APZ42_023871 (Pumilio domain-containing protein) in Daphnia magna

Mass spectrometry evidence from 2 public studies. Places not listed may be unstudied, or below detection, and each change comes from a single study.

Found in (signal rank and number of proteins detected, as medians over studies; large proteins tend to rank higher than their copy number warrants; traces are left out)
• whole organism  rank 860 of 2300 (1 study)
• gut  rank 1900 of 5000 (1 study)
• whole body  rank 2000 of 4400 (1 study)